Danio rerio ewsr1a, EWS RNA-binding protein 1a [A0A0B4J1A5]

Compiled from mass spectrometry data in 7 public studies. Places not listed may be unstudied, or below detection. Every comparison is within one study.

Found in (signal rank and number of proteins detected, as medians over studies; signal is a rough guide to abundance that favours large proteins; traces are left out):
embryo; no. 290 of 1500 (1 study)
endothelial cells; no. 410 of 2000 (1 study)
larval trunk; no. 1100 of 5700 (1 study)
larva; no. 880 of 1300 (1 study)
eye; no. 1400 of 2700 (1 study)
ventricle; no. 3000 of 5000 (1 study)
PAC2 cells; no. 3600 of 6400 (1 study)
atrium; no. 3500 of 5300 (1 study)

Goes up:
zebrafish PAC2 embryonic cell line cultured cells; day 28 (late stationary phase) vs day 4 (early exponential phase): 2.8× (n=3)
zebrafish PAC2 embryonic cell line cultured cells; day 18 (early stationary phase) vs day 7 (mid-exponential phase): 1.8× (n=3)

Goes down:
whole eyes of adult zebrafish; bbs1 knockout vs wild type: 3.1× (n=4)